**SAOUHSC_01264, Uncharacterized protein in Staphylococcus aureus**

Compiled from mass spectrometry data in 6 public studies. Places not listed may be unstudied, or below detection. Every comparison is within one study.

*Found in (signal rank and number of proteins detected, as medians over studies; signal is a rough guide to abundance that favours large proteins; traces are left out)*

- cultured cells | #560 of 1600 (4 studies, 370 to 790)

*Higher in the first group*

- Staphylococcus aureus NCTC 8325 cultures in exponential growth phase; 3.13 µM I16 vs DMSO, exponential phase: 1.8-fold (n=3)

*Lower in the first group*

- ciprofloxacin-sensitive Staphylococcus aureus (strain NCTC 8325 background); A549 cell infection environment vs TSB medium: 2.7-fold (n=3)
- ciprofloxacin-resistant Staphylococcus aureus (strain NCTC 8325 background) vs ciprofloxacin-sensitive Staphylococcus aureus (strain NCTC 8325 background); ciprofloxacin-resistant vs ciprofloxacin-sensitive strain, both in TSB medium: 2.6-fold (n=3)
- Staphylococcus aureus USA300 JE2 strains grown in Mueller-Hinton broth; monensin-resistant mutant 3 vs susceptible parent strain: 1.9-fold (n=2)